Uncharacterized protein (NVIE_010650), Nitrososphaera viennensis

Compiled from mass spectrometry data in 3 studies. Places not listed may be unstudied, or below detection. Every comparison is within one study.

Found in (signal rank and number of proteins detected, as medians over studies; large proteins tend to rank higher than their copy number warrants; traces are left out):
- cultured cells; no. 16 of 1100 (2 studies, 1 to 30)

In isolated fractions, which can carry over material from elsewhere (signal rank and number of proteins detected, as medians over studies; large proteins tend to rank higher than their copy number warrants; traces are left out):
- cultured cells, acid-extracted chromatin proteins; no. 3 of 97 (1 study)

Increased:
- Nitrososphaera viennensis strain EN76 cultures | 0.1 mM vs 2 mM inorganic carbon, with catalase | 17x (n=9)
- Nitrososphaera viennensis strain EN76 cultures | 0 mM vs 0.25 mM inorganic carbon, with pyruvate | 19x (n=5)
- Nitrososphaera viennensis strain EN76 cultures | 0.1 mM vs 0.25 mM inorganic carbon, with pyruvate | 4.6x (n=5)